Death-associated protein-like 1 (DAPL1), Homo sapiens

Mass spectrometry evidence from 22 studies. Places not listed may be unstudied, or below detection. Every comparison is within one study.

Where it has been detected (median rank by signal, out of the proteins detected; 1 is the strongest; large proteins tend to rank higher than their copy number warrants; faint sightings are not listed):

• skin tumor | rank 1100 of 6500 (1 study)
• skin organoid epidermis | rank 1500 of 7100 (1 study)
• esophageal epithelium | rank 990 of 2500 (1 study)
• esophagus | rank 1200 of 3400 (3 studies, 220 to 4000)
• epidermis of skin equivalent | rank 1400 of 3700 (1 study)
• melanoma | rank 2000 of 4800 (1 study)
• teratoma | rank 1900 of 3400 (1 study)
• anterior lens capsule | rank 2500 of 5500 (1 study)
• ovarian tumor | rank 3200 of 8900 (1 study)
• retinal pigment epithelium | rank 3700 of 7100 (1 study)
• Ramos cells | rank 4000 of 6800 (1 study)
• COR-L24 cells | rank 5000 of 8500 (1 study)
• adrenal gland | rank 4400 of 6300 (1 study)
• OCI-Ly1 cells | rank 4900 of 7900 (1 study)
• embryoid bodies | rank 6200 of 9000 (1 study)

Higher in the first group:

• embryoid body differentiation vs undifferentiated stem cells [embryoid bodies differentiated from human H9 embryonic stem cells vs human H9 embryonic stem cells]: 4-fold (n=3)
• STIL vs FOXJ1-negative epithelium [laser-microdissected epithelial cells from human fallopian tube lesions and high-grade serous carcinoma]: 2-fold (n=8)
• passage 0 vs day 17 of differentiation [human induced pluripotent stem cells differentiated into keratinocytes in culture]: quantified only in Passage 0 (n=5)
• DOT1L inhibitor plus EZH2 inhibitor vs DMSO [human OCI-Ly18 diffuse large B cell lymphoma cells]: 2.7-fold (n=4)

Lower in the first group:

• active eosinophilic esophagitis vs controls without active disease [esophageal biopsies from people]: 2.5-fold (n=15)
• iPSC 201B7 vs parental dermal fibroblasts [human induced pluripotent stem cells 201B7 vs human dermal fibroblasts HDF1388 in culture]: quantified only in Fibroblasts (n=3)
• lesional vs non-lesional skin of psoriasis patients [laser-microdissected inner epidermis (excluding stratum corneum) of human skin biopsies]: 2.4-fold (n=8)
• lesional psoriasis skin vs healthy control skin [laser-microdissected inner epidermis (excluding stratum corneum) of human skin biopsies]: 2.2-fold (n=8)
• 12 h after enzymatic dissociation vs undissociated monolayer [human induced pluripotent stem cell-derived retinal pigment epithelium monolayers]: 3.2-fold (n=3)
• 48 h after enzymatic dissociation vs undissociated monolayer [human induced pluripotent stem cell-derived retinal pigment epithelium monolayers]: 1.7-fold (n=3)

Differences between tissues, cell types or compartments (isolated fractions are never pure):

• FOXJ1-positive vs FOXJ1-negative epithelium [laser-microdissected epithelial cells from human fallopian tube lesions and high-grade serous carcinoma]: 3.5-fold lower (n=25)